# Arabidopsis thaliana At3g05050 (thale cress) hypothetical protein [AT3G05050]

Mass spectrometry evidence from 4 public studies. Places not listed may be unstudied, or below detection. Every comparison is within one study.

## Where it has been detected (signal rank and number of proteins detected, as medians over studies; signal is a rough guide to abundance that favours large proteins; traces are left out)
• whole plant: #6200 of 10000 (1 study)

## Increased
• Arabidopsis thaliana Col-0 plants | nitrogen starvation vs control with nitrogen | quantified only in nitrogen starvation (n=4)

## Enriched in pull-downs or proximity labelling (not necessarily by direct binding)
• streptavidin pull-downs from roots of Arabidopsis thaliana seedlings fed biotin | CASP1-TurboID vs cytosolic TurboID | 26× (n=3)
• miniTurbo proximity-labelling pull-downs from Arabidopsis thaliana seedlings | NRL5-miniTurbo pull-down vs promoter-only YFP-miniTurbo, both under low water potential | quantified only in NRL5 low water potential (n=4)